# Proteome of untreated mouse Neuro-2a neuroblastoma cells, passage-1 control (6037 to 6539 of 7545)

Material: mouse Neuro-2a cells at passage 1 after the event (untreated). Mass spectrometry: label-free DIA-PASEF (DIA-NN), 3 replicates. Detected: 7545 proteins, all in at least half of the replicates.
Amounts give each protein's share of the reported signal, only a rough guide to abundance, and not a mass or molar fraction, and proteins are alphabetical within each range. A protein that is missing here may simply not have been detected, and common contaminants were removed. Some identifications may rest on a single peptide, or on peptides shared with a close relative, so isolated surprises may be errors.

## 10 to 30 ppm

| gene | protein name |
| --- | --- |
| 1700017B05Rik | Uncharacterized protein C15orf39 homolog |
| 4931406C07Rik | Ester hydrolase C11orf54 homolog |
| 4933434E20Rik | Protein C1orf43 homolog |
| 5031439G07Rik | Uncharacterized protein KIAA0930 homolog |
| Abca2 | ATP-binding cassette sub-family A member 2 |
| Ablim1 | Actin-binding LIM protein 1 |
| Acbd4 | Acyl-Coenzyme A-binding domain-containing 4 |
| Actr6 | Actin-related protein 6 |
| Acvr1b | Activin receptor type-1B |
| Adck2 | Uncharacterized aarF domain-containing protein kinase 2 |
| Adcyap1r1 | Pituitary adenylate cyclase-activating polypeptide type I receptor |
| Adgrg2 | Adhesion G-protein coupled receptor G2 |
| Adgrl1 | Adhesion G protein-coupled receptor L1 |
| Adi1 | Acireductone dioxygenase |
| Afap1 | Actin filament-associated protein 1 |
| Ag2 | Uncharacterized protein C11orf96 homolog |
| Agap1 | Arf-GAP with GTPase, ANK repeat and PH domain-containing protein 1 |
| Aggf1 | Angiogenic factor with G patch and FHA domains 1 |
| Agrn | Agrin |
| Akr1e2 | 1,5-anhydro-D-fructose reductase |
| Akt2 | RAC-beta serine/threonine-protein kinase |
| Alms1 | Centrosome-associated protein ALMS1 |
| Angptl2 | Angiopoietin-related protein 2 |
| Ankib1 | Ankyrin repeat and IBR domain-containing protein 1 |
| Ankrd44 | Serine/threonine-protein phosphatase 6 regulatory ankyrin repeat subunit B |
| Ano8 | Anoctamin-8 |
| Antxr2 | Anthrax toxin receptor 2 |
| Ap1g2 | AP-1 complex subunit gamma-like 2 |
| Ap4b1 | AP-4 complex subunit beta-1 |
| Apol10b | Apolipoprotein L 10B |
| Arap1 | Arf-GAP with Rho-GAP domain, ANK repeat and PH domain-containing protein 1 |
| Arhgef11 | Rho guanine nucleotide exchange factor (GEF) 11 |
| Arl2bp | ADP-ribosylation factor-like protein 2-binding protein |
| Armc5 | Armadillo repeat-containing protein 5 |
| Armc8 | Armadillo repeat-containing protein 8 |
| Armcx1 | Armadillo repeat-containing X-linked protein 1 |
| Arrdc1 | Arrestin domain-containing protein 1 |
| Asxl1 | Polycomb group protein ASXL1 |
| Asxl2 | Putative Polycomb group protein ASXL2 |
| Atg2b | Autophagy-related protein 2 homolog B |
| Atm | Serine-protein kinase ATM |
| Atn1 | Atrophin-1 |
| Atp10d | Phospholipid-transporting ATPase VD |
| Atrn | Attractin |
| Atxn2 | Ataxin-2 |
| Azi2 | 5-azacytidine-induced protein 2 |
| B3GNT2 | N-acetyllactosaminide beta-1,3-N-acetylglucosaminyltransferase 2 |
| B4galnt1 | Beta-1,4 N-acetylgalactosaminyltransferase 1 |
| Baz1a | Bromodomain adjacent to zinc finger domain protein 1A |
| Bcas1 | Breast carcinoma-amplified sequence 1 homolog |
| Bdp1 | Transcription factor TFIIIB component B'' homolog |
| Bfar | Bifunctional apoptosis regulator |
| Bicra | BRD4-interacting chromatin-remodeling complex-associated protein |
| Bnip2 | BCL2/adenovirus E1B 19 kDa protein-interacting protein 2 |
| Bora | Protein aurora borealis |
| Btbd1 | BTB/POZ domain-containing protein 1 |
| C1qbp | Complement component 1 Q subcomponent-binding protein, mitochondrial |
| C2cd2 | C2 domain-containing protein 2 |
| Cacna1h | Voltage-dependent T-type calcium channel subunit alpha-1H |
| Camk4 | Calcium/calmodulin-dependent protein kinase type IV |
| Camsap3 | Calmodulin-regulated spectrin-associated protein 3 |
| Caps2 | Calcyphosin-2 |
| Casd1 | N-acetylneuraminate (7)9-O-acetyltransferase |
| Cbfa2t3 | Protein CBFA2T3 |
| Cbs | Cystathionine beta-synthase |
| Ccdc77 | Coiled-coil domain-containing protein 77 |
| Cdc37l1 | Hsp90 co-chaperone Cdc37-like 1 |
| Cdc42ep4 | Cdc42 effector protein 4 |
| Cdc7 | Cell division cycle 7-related protein kinase |
| Cdca7l | Cell division cycle-associated 7-like protein |
| Cdkn2c | Cyclin-dependent kinase 4 inhibitor C |
| Cdkn2d | Cyclin-dependent kinase 4 inhibitor D |
| Cdr2 | Cerebellar degeneration-related protein 2 |
| Cep76 | Centrosomal protein of 76 kDa |
| Cep83 | Centrosomal protein of 83 kDa |
| Cep85 | Centrosomal protein of 85 kDa |
| Cep89 | Centrosomal protein of 89 kDa |
| Cerk | Ceramide kinase |
| Cfap418 | Cilia- and flagella-associated protein 418 |
| Cgas | Cyclic GMP-AMP synthase |
| Chek1 | Serine/threonine-protein kinase Chk1 |
| Chid1 | Chitinase domain-containing protein 1 |
| Chkb | Choline/ethanolamine kinase |
| Chuk | Inhibitor of nuclear factor kappa-B kinase subunit alpha |
| Churc1 | Protein Churchill |
| Clec2f | C-type lectin domain family 2 member F |
| Clk3 | Dual specificity protein kinase CLK3 |
| Clmn | Calmin |
| Cln6 | Ceroid-lipofuscinosis, neuronal 6 |
| Cmbl | Carboxymethylenebutenolidase homolog |
| Cntrob | Centrobin |
| Coq10b | Coenzyme Q-binding protein COQ10 homolog B, mitochondrial |
| Cox19 | Cytochrome c oxidase assembly protein COX19 |
| Cox7a1 | Cytochrome c oxidase subunit 7A1, mitochondrial |
| Cpsf4 | Cleavage and polyadenylation specificity factor subunit 4 |
| Cramp1 | Protein cramped-like |
| Creg1 | Protein CREG1 |
| Ctif | CBP80/20-dependent translation initiation factor |
| Ctso | Cathepsin O |
| D2hgdh | D-2-hydroxyglutarate dehydrogenase, mitochondrial |
| D630003M21Rik | Uncharacterized protein KIAA1755 homolog |
| Dcp2 | m7GpppN-mRNA hydrolase |
| Dcun1d3 | DCN1-like protein 3 |
| Ddit3 | DNA damage-inducible transcript 3 protein |
| Ddr1 | Epithelial discoidin domain-containing receptor 1 |
| Ddx55 | ATP-dependent RNA helicase DDX55 |
| Decr2 | Peroxisomal 2,4-dienoyl-CoA reductase [(3E)-enoyl-CoA-producing] |
| Dennd4a | DENN/MADD domain-containing 4A |
| Dhtkd1 | 2-oxoadipate dehydrogenase complex component E1 |
| Dhx34 | Probable ATP-dependent RNA helicase DHX34 |
| Dhx57 | Putative ATP-dependent RNA helicase DHX57 |
| Dip2c | Dip2c protein |
| Dixdc1 | Dixin |
| Dna2 | DNA replication ATP-dependent helicase/nuclease DNA2 |
| Dnaaf2 | Protein kintoun |
| Dnajb3 | DnaJ homolog subfamily B member 3 |
| Dnajb9 | DnaJ homolog subfamily B member 9 |
| Dnajc30 | DnaJ homolog subfamily C member 30, mitochondrial |
| Dnal4 | Dynein axonemal light chain 4 |
| Dph1 | 2-(3-amino-3-carboxypropyl)histidine synthase subunit 1 |
| Dph7 | Diphthine methyltransferase |
| Dpy19l3 | Protein C-mannosyl-transferase DPY19L3 |
| Dsp | Desmoplakin |
| Dst | Dystonin |
| Dstyk | Dual serine/threonine and tyrosine protein kinase |
| Dtnbp1 | Dysbindin |
| E2f8 | Transcription factor E2F8 |
| Eapp | E2F-associated phosphoprotein |
| Echdc2 | Enoyl-CoA hydratase domain-containing protein 2, mitochondrial |
| Efs | Embryonal Fyn-associated substrate |
| Eif1ad | Probable RNA-binding protein EIF1AD |
| Eif4e3 | Eukaryotic translation initiation factor 4E type 3 |
| Elk3 | ETS domain-containing protein Elk-3 |
| Elovl5 | Very long chain fatty acid elongase 5 |
| Enc1 | Ectoderm-neural cortex protein 1 |
| Eps15 | Epidermal growth factor receptor substrate 15 |
| Ercc2 | General transcription and DNA repair factor IIH helicase subunit XPD |
| Ercc4 | DNA repair endonuclease XPF |
| Ext1 | Exostosin-1 |
| Fabp3 | Fatty acid-binding protein, heart |
| Fahd2a | Oxaloacetate tautomerase Fahd2a, mitochondrial |
| Fam193b | Protein FAM193B |
| Fam219b | Protein FAM219B |
| Fam90a1b | Family with sequence similarity 90, member A1B |
| Fancg | Fanconi anemia group G protein homolog |
| Fastk | Fas-activated serine/threonine kinase |
| Fastkd5 | FAST kinase domain-containing protein 5, mitochondrial |
| Fbxl15 | F-box/LRR-repeat protein 15 |
| Fbxo3 | F-box only protein 3 |
| Fbxo7 | F-box only protein 7 |
| Fgd1 | FYVE, RhoGEF and PH domain-containing protein 1 |
| Fgd2 | FYVE, RhoGEF and PH domain-containing protein 2 |
| Fgd6 | FYVE, RhoGEF and PH domain-containing protein 6 |
| Fnip1 | Folliculin-interacting protein 1 |
| Foxp3 | Forkhead box protein P3 |
| Foxp4 | Forkhead box protein P4 |
| Frmd5 | FERM domain-containing protein 5 |
| Fzd3 | Frizzled-3 |
| Gab2 | GRB2-associated-binding protein 2 |
| Gabpb1 | GA-binding protein subunit beta-1 |
| Gabpb2 | GA-binding protein subunit beta-2 |
| Gas8 | Dynein regulatory complex subunit 4 |
| Gata3 | Trans-acting T-cell-specific transcription factor GATA-3 |
| Gemin6 | Gem-associated protein 6 |
| Gen1 | Flap endonuclease GEN homolog 1 |
| Get1 | Guided entry of tail-anchored proteins factor 1 |
| Ggnbp2 | Gametogenetin-binding protein 2 |
| Ggps1 | Geranylgeranyl pyrophosphate synthase |
| Gid4 | Glucose-induced degradation protein 4 homolog |
| Gid8 | Glucose-induced degradation protein 8 homolog |
| Glul | Glutamine synthetase |
| Glyr1 | Glyoxylate reductase 1 homolog |
| Gm773 | Gene model 773, (NCBI) |
| Gmeb2 | Glucocorticoid modulatory element-binding protein 2 |
| Gna12 | Guanine nucleotide-binding protein subunit alpha-12 |
| Gne | Bifunctional UDP-N-acetylglucosamine 2-epimerase/N-acetylmannosamine kinase |
| Gnptab | N-acetylglucosamine-1-phosphotransferase subunits alpha/beta |
| Gpank1 | G patch domain and ankyrin repeat-containing protein 1 |
| Gpbp1 | Vasculin |
| Grk3/Grk2 | G protein-coupled receptor kinase 3 |
| Grk5 | G protein-coupled receptor kinase 5 |
| Gsdme | Gasdermin-E |
| Gss | Glutathione synthetase |
| Gtpbp3 | 5-taurinomethyluridine-[tRNA] synthase subunit GTPB3, mitochondrial |
| H2-D1 | H-2 class I histocompatibility antigen, D-K alpha chain |
| Haus8 | HAUS augmin-like complex subunit 8 |
| Hdac5 | Histone deacetylase 5 |
| Herpud2 | Homocysteine-responsive endoplasmic reticulum-resident ubiquitin-like domain member 2 protein |
| Hif1an | Hypoxia-inducible factor 1-alpha inhibitor |
| Hirip3 | HIRA-interacting protein 3 |
| Hltf | Helicase-like transcription factor |
| Ift22 | Intraflagellar transport protein 22 homolog |
| Ikbkg | NF-kappa-B essential modulator |
| Ino80e | INO80 complex subunit E |
| Iqce | IQ domain-containing protein E |
| Ireb2 | Iron-responsive element-binding protein 2 |
| Itga3 | Integrin alpha-3 |
| Ivns1abp | Influenza virus NS1A-binding protein homolog |
| Jak1 | Tyrosine-protein kinase |
| Josd1 | Josephin-1 |
| Jph3 | Junctophilin-3 |
| Jtb | Protein JTB |
| Kat6b | Histone acetyltransferase KAT6B |
| Katna1 | Katanin p60 ATPase-containing subunit A1 |
| Katnal2 | Katanin p60 ATPase-containing subunit A-like 2 |
| Kcnh2/Kcnh7 | Voltage-gated inwardly rectifying potassium channel KCNH2 |
| Kcnn1 | Small conductance calcium-activated potassium channel protein 1 |
| Kdm6b | Lysine-specific demethylase 6B |
| Kif23 | Kinesin-like protein |
| Klc4 | Kinesin light chain 4 |
| Klf4/Klf5/Klf6/… | Krueppel-like factor 4 |
| Kmt2e | Inactive histone-lysine N-methyltransferase 2E |
| Kmt5c | Histone-lysine N-methyltransferase KMT5C |
| Laptm4a | Lysosomal-associated transmembrane protein 4A |
| Lipt1 | Lipoyl amidotransferase LIPT1, mitochondrial |
| Llgl2 | LLGL scribble cell polarity complex component 2 |
| Lpp | Lipoma-preferred partner homolog |
| Lrif1 | Ligand-dependent nuclear receptor-interacting factor 1 |
| Lrrc49 | Leucine-rich repeat-containing protein 49 |
| Lyst | Lysosomal-trafficking regulator |
| Macrod1 | ADP-ribose glycohydrolase MACROD1 |
| Mafk | Transcription factor MafK |
| Magea2 | MAGE family member A2 |
| Map4k1 | Mitogen-activated protein kinase kinase kinase kinase 1 |
| Map4k3 | Mitogen-activated protein kinase kinase kinase kinase 3 |
| Map4k5 | Mitogen-activated protein kinase kinase kinase kinase 5 |
| Mapk12 | Mitogen-activated protein kinase 12 |
| Mapk7 | Mitogen-activated protein kinase 7 |
| Mapk8ip2 | C-Jun-amino-terminal kinase-interacting protein 2 |
| Mapkapk2 | MAP kinase-activated protein kinase 2 |
| Marchf8 | E3 ubiquitin-protein ligase MARCHF8 |
| Mastl | Serine/threonine-protein kinase greatwall |
| Mcm8 | DNA helicase MCM8 |
| Mcph1 | Microcephalin |
| Med26 | Mediator of RNA polymerase II transcription subunit 26 |
| Med27 | Mediator of RNA polymerase II transcription subunit 27 |
| Med29 | Mediator of RNA polymerase II transcription subunit 29 |
| Med6 | Mediator of RNA polymerase II transcription subunit 6 |
| Med9 | Mediator of RNA polymerase II transcription subunit 9 |
| Megf10 | Multiple epidermal growth factor-like domains protein 10 |
| Mettl1 | tRNA (guanine-N(7)-)-methyltransferase |
| Mettl26 | Methyltransferase-like 26 |
| Mex3c/Mex3d/Mex3b | RNA-binding E3 ubiquitin-protein ligase MEX3C |
| Mfsd8 | Major facilitator superfamily domain-containing protein 8 |
| Mgat5 | Alpha-1,6-mannosylglycoprotein 6-beta-N-acetylglucosaminyltransferase A |
| Mier2 | Mesoderm induction early response protein 2 |
| Miga1 | Mitoguardin 1 |
| Mindy2 | Ubiquitin carboxyl-terminal hydrolase MINDY-2 |
| Mios | GATOR2 complex protein MIOS |
| Mkln1 | Muskelin |
| Mks1 | Tectonic-like complex member MKS1 |
| Mllt6 | Myeloid/lymphoid or mixed-lineage leukemia |
| Mpnd | MPN domain-containing protein |
| Mri1 | Methylthioribose-1-phosphate isomerase |
| Msantd2 | Myb/SANT-like DNA-binding domain-containing protein 2 |
| Mtbp | Mdm2-binding protein |
| Mthfsd | Methenyltetrahydrofolate synthase domain-containing protein |
| Mus81 | Structure-specific endonuclease subunit MUS81 |
| Mybl2 | Myb-related protein B |
| Myl3 | Myosin light chain 3 |
| Mysm1 | Deubiquitinase MYSM1 |
| Naa40 | N-alpha-acetyltransferase 40 |
| Nadk | NAD kinase |
| Nav3 | Neuron navigator 3 |
| Nek3 | Serine/threonine-protein kinase Nek3 |
| Neu1 | Sialidase-1 |
| Nfil3 | Nuclear factor interleukin-3-regulated protein |
| Nlrx1 | NLR family member X1 |
| Nol3 | Nucleolar protein 3 |
| Nol4l | Nucleolar protein 4-like |
| Nqo1 | NAD(P)H dehydrogenase [quinone] 1 |
| Nqo2 | Ribosyldihydronicotinamide dehydrogenase [quinone] |
| Nr2c2ap | Nuclear receptor 2C2-associated protein |
| Nr3c1 | Glucocorticoid receptor |
| Nrn1 | Neuritin |
| Nrp1 | Neuropilin-1 |
| Nsmf | NMDA receptor synaptonuclear signaling and neuronal migration factor |
| Ntan1 | Protein N-terminal asparagine amidohydrolase |
| Nxf7 | Nuclear RNA export factor 7 |
| Nxpe3 | Family with sequence similarity 55, member C |
| Odf2 | Outer dense fiber protein 2 |
| Ogg1 | N-glycosylase/DNA lyase |
| Olfm1 | Noelin |
| Olfml3 | Olfactomedin-like protein 3 |
| Orai2 | Protein orai-2 |
| Osbpl1a | Oxysterol-binding protein-related protein 1 |
| Pald1 | Paladin |
| Papolg | Poly(A) polymerase gamma |
| Parp12 | Protein mono-ADP-ribosyltransferase PARP12 |
| Pcdha9 | Protocadherin alpha-9 |
| Pcdhga3 | Protocadherin gamma A3 |
| Pcif1 | mRNA (2'-O-methyladenosine-N(6)-)-methyltransferase |
| Pclo | Protein piccolo |
| Pcnx4 | Pecanex-like protein 4 |
| Pdpk1 | 3-phosphoinositide-dependent protein kinase 1 |
| Pex5 | Peroxisomal targeting signal 1 receptor |
| Pggt1b | Geranylgeranyl transferase type-1 subunit beta |
| Pgm3 | Phosphoacetylglucosamine mutase |
| Pgpep1 | Pyroglutamyl-peptidase 1 |
| Phip | PH-interacting protein |
| Pi4kb | Phosphatidylinositol 4-kinase beta |
| Pimreg | Protein PIMREG |
| Pja2 | E3 ubiquitin-protein ligase Praja-2 |
| Pkmyt1 | Membrane-associated tyrosine- and threonine-specific cdc2-inhibitory kinase |
| Pkn1 | Serine/threonine-protein kinase N1 |
| Pla2g6 | 85/88 kDa calcium-independent phospholipase A2 |
| Plce1 | 1-phosphatidylinositol 4,5-bisphosphate phosphodiesterase epsilon-1 |
| Pld1 | Phospholipase D1 |
| Plekha3 | Pleckstrin homology domain-containing family A member 3 |
| Plekhf1 | Pleckstrin homology domain-containing family F member 1 |
| Plekhg1 | Pleckstrin homology domain-containing, family G (with RhoGef domain) member 1 |
| Plekhm3 | Pleckstrin homology domain-containing family M member 3 |
| Plxnb3 | Plexin-B3 |
| Pms1 | PMS1 homolog 1, mismatch repair system component |
| Pms2 | Mismatch repair endonuclease PMS2 |
| Pnpla6 | Patatin-like phospholipase domain-containing protein 6 |
| Poc1a | POC1 centriolar protein homolog A |
| Polg | DNA polymerase subunit gamma-1 |
| Polg2 | DNA polymerase subunit gamma-2 |
| Polk | DNA polymerase kappa |
| Pomgnt1 | Protein O-linked-mannose beta-1,2-N-acetylglucosaminyltransferase 1 |
| Pomk | Protein O-mannose kinase |
| Pomt2 | Protein O-mannosyl-transferase 2 |
| Ppcs | Phosphopantothenate--cysteine ligase |
| Ppm1d | Protein phosphatase 1D |
| Ppp2cb | Serine/threonine-protein phosphatase 2A catalytic subunit beta isoform |
| Prcp | Lysosomal Pro-X carboxypeptidase |
| Prdm10 | PR domain zinc finger protein 10 |
| Prex1 | Phosphatidylinositol 3,4,5-trisphosphate-dependent Rac exchanger 1 protein |
| Prickle2 | Prickle-like protein 2 |
| Prkab2 | 5'-AMP-activated protein kinase subunit beta-2 |
| Prkce | Protein kinase C epsilon type |
| Prkdc | DNA-dependent protein kinase catalytic subunit |
| Prorsd1 | Prolyl-tRNA synthetase associated domain-containing protein 1 |
| Proser1 | Proline and serine-rich protein 1 |
| Prpf40b | Pre-mRNA-processing factor 40 homolog B |
| Prr11 | Proline-rich protein 11 |
| Psd | PH and SEC7 domain-containing protein 1 |
| Psmg3 | Proteasome assembly chaperone 3 |
| Ptk7 | Inactive tyrosine-protein kinase 7 |
| Ptprg | Receptor-type tyrosine-protein phosphatase gamma |
| Ptprr | Receptor-type tyrosine-protein phosphatase R |
| Pttg1 | Securin |
| Q8K2W9 | Uncharacterized protein C14orf93 homolog |
| Qser1 | Glutamine and serine-rich protein 1 |
| Qtrt2 | Queuine tRNA-ribosyltransferase accessory subunit 2 |
| Rab30 | Ras-related protein Rab-30 |
| Rab3ip | Rab-3A-interacting protein |
| Rad54l2 | Helicase ARIP4 |
| Rbck1 | RanBP-type and C3HC4-type zinc finger-containing protein 1 |
| Rbm46 | Probable RNA-binding protein 46 |
| Rc3h2 | Roquin-2 |
| Recql4 | ATP-dependent DNA helicase Q4 |
| Relb | Transcription factor RelB |
| Relt | Tumor necrosis factor receptor superfamily member 19L |
| Rgs7 | Regulator of G-protein signaling 7 |
| Rin1 | Ras and Rab interactor 1 |
| Rlf | Rearranged L-myc fusion sequence |
| Rlim | E3 ubiquitin-protein ligase RLIM |
| Rmc1 | Regulator of MON1-CCZ1 complex |
| Rnf169 | E3 ubiquitin-protein ligase RNF169 |
| Rnf41 | E3 ubiquitin-protein ligase NRDP1 |
| Rnf6 | E3 ubiquitin-protein ligase RNF6 |
| Rpain | RPA-interacting protein |
| Rpap1 | RNA polymerase II-associated protein 1 |
| Rpl21 | Large ribosomal subunit protein eL21 |
| Rpl22l1 | Ribosomal protein eL22-like 1 |
| Rrp36 | rRNA biogenesis protein RRP36 |
| Rtkn | Rhotekin |
| Rundc1 | RUN domain-containing protein 1 |
| Ryr3 | Ryanodine receptor 3 |
| Sapcd2 | Suppressor APC domain-containing protein 2 |
| Scaper | S phase cyclin A-associated protein in the ER |
| Scn3b | Sodium channel regulatory subunit beta-3 |
| Sec31a | Protein transport protein Sec31A |
| Sesn1 | Sestrin-1 |
| Setdb2 | Histone-lysine N-methyltransferase SETDB2 |
| Sft2d2 | Vesicle transport protein SFT2B |
| Sh2b2 | SH2B adapter protein 2 |
| Sh2d3c | SH2 domain-containing protein 3C |
| Sh3gl3 | Endophilin-A3 |
| Sinhcaf | SIN3-HDAC complex-associated factor |
| Skic2 | Superkiller complex protein 2 |
| Skil | Ski-like protein |
| Slc25a13 | Electrogenic aspartate/glutamate antiporter SLC25A13, mitochondrial |
| Slc25a28 | Mitoferrin-2 |
| Slc26a11 | Sodium-independent sulfate anion transporter |
| Slc30a6 | Zinc transporter 6 |
| Slc37a1/Slc37a2 | Glucose-6-phosphate exchanger SLC37A1 |
| Slc39a4 | Zinc transporter ZIP4 |
| Slc44a1 | Choline transporter-like protein 1 |
| Slc4a2 | Anion exchange protein 2 |
| Slc7a11 | Cystine/glutamate transporter |
| Slc8a2 | Sodium/calcium exchanger 2 |
| Smap2 | Stromal membrane-associated protein 2 |
| Smdt1 | Essential MCU regulator, mitochondrial |
| Smg1 | Serine/threonine-protein kinase SMG1 |
| Smim29 | Small integral membrane protein 29 |
| Smtn | Smoothelin |
| Snapc2 | snRNA-activating protein complex subunit 2 |
| Snx10 | Sorting nexin-10 |
| Snx30 | Sorting nexin-30 |
| Sobp | Sine oculis-binding protein homolog |
| Sox4 | Transcription factor SOX-4 |
| Sox9 | Transcription factor SOX-9 |
| Sp6 | Transcription factor Sp6 |
| Sppl2b | Signal peptide peptidase-like 2B |
| Ssx2ip | Afadin- and alpha-actinin-binding protein |
| Stard3nl | STARD3 N-terminal-like protein |
| Stat6 | Signal transducer and transcription activator 6 |
| Stk38 | Serine/threonine-protein kinase 38 |
| Strn3 | Striatin-3 |
| Synj1 | Phosphoinositide 5-phosphatase |
| Tada2b | Transcriptional adaptor 2B |
| Taf1b | TATA box-binding protein-associated factor RNA polymerase I subunit B |
| Tal1 | T-cell acute lymphocytic leukemia protein 1 homolog |
| Talpid3 | Protein TALPID3 |
| Tapbpl | Tapasin-related protein |
| Tarbp1 | tRNA (guanosine(18)-2'-O)-methyltransferase TARBP1 |
| Tardbp | TAR DNA-binding protein 43 |
| Tatdn2 | TatD DNase domain-containing 2 |
| Tbc1d1 | TBC1 domain family member 1 |
| Tbc1d13 | TBC1 domain family member 13 |
| Tbc1d20 | TBC1 domain family member 20 |
| Tbce | Tubulin-specific chaperone E |
| Tcf7l1/Tcf7l2/Tcf7/… | Transcription factor 7-like 1 |
| Tdp2 | Tyrosyl-DNA phosphodiesterase 2 |
| Tenm4 | Teneurin-4 |
| Tepsin | AP-4 complex accessory subunit Tepsin |
| Thap4 | Peroxynitrite isomerase THAP4 |
| Thtpa | Thiamine-triphosphatase |
| Tinf2 | TERF1-interacting nuclear factor 2 |
| Tk2 | Thymidine kinase 2, mitochondrial |
| Tmcc2 | Transmembrane and coiled-coil domains protein 2 |
| Tmem131l | Transmembrane protein 131-like |
| Tmem150c | Transmembrane protein 150C |
| Tmem168 | Transmembrane protein 168 |
| Tmem198b | Transmembrane protein 198b |
| Tmem237 | Transmembrane protein 237 |
| Tmem74 | Transmembrane protein 74 |
| Tmem94 | Transmembrane protein 94 |
| Tmub2 | Transmembrane and ubiquitin-like domain-containing protein 2 |
| Topbp1 | DNA topoisomerase 2-binding protein 1 |
| Tprkb | EKC/KEOPS complex subunit Tprkb |
| Traf4 | TNF receptor-associated factor 4 |
| Trim2 | Tripartite motif-containing protein 2 |
| Trmt10a | RNA (guanine-9-)-methyltransferase domain-containing protein 2 |
| Tsen34 | tRNA-splicing endonuclease subunit Sen34 |
| Ttc19 | Tetratricopeptide repeat protein 19, mitochondrial |
| Ttc9c | Tetratricopeptide repeat protein 9C |
| Tti2 | TELO2-interacting protein 2 |
| Tubgcp4 | Gamma-tubulin complex component 4 |
| Tusc2 | Tumor suppressor candidate 2 |
| Txndc16 | Thioredoxin domain-containing protein 16 |
| Ube2t | Ubiquitin-conjugating enzyme E2 T |
| Ube4a | Ubiquitin conjugation factor E4 A |
| Ubr3 | E3 ubiquitin-protein ligase UBR3 |
| Uckl1 | Uridine-cytidine kinase-like 1 |
| Unc93b1 | Protein unc-93 homolog B1 |
| Usp24 | Ubiquitin carboxyl-terminal hydrolase 24 |
| Usp32 | Ubiquitin carboxyl-terminal hydrolase 32 |
| Usp38 | Ubiquitin carboxyl-terminal hydrolase 38 |
| Vav2 | Guanine nucleotide exchange factor VAV2 |
| Vcpip1 | Deubiquitinating protein VCPIP1 |
| Vps50 | Syndetin |
| Wdr13 | WD repeat-containing protein 13 |
| Wdr20 | WD repeat-containing protein 20 |
| Wdr54 | WD repeat-containing protein 54 |
| Wdr6 | tRNA (34-2'-O)-methyltransferase regulator WDR6 |
| Wdr73 | Integrator complex assembly factor WDR73 |
| Wee1 | Wee1-like protein kinase |
| Wrap53 | Telomerase Cajal body protein 1 |
| Xkr5 | XK-related protein 5 |
| Yipf1 | Protein YIPF1 |
| Yipf6 | Protein YIPF6 |
| Zbtb1 | Zinc finger and BTB domain-containing protein 1 |
| Zbtb17 | Zinc finger and BTB domain-containing protein 17 |
| Zbtb21 | Zinc finger and BTB domain-containing 21 |
| Zcchc4 | rRNA N(6)-adenosine-methyltransferase ZCCHC4 |
| Zfand2b | AN1-type zinc finger protein 2B |
| Zfp120/Znf431 | Zinc finger protein 120 |
| Zfp334 | Zinc finger protein 334 |
| Zfp358 | Zinc finger protein 358 |
| Zfp362 | Zinc finger protein 362 |
| Zfp869 | Zinc finger protein 869 |
| Zfp9 | Zinc finger protein 9 |
| Zfp91 | E3 ubiquitin-protein ligase ZFP91 |
| Zfp948 | Zinc finger protein 948 |
| Zkscan3 | Zinc finger protein with KRAB and SCAN domains 3 |
| Zmat5 | Zinc finger matrin-type protein 5 |
| Zmym3 | Zinc finger MYM-type protein 3 |
| Znf12 | Zinc finger protein 12 |
| Znf32 | Zinc finger protein 32 |
| Znf423 | Zinc finger protein 423 |
| Znf451 | E3 SUMO-protein ligase ZNF451 |
| Znf568 | Zinc finger protein 568 |
| Znf609 | Zinc finger protein 609 |
| Znf652 | Zinc finger protein 652 |
| Znf740 | Zinc finger protein 740 |
| Znf768 | Zinc finger protein 768 |
| Znfx1 | NFX1-type zinc finger-containing protein 1 |
| Znhit2 | Zinc finger HIT domain-containing protein 2 |
| Znrf1 | E3 ubiquitin-protein ligase ZNRF1 |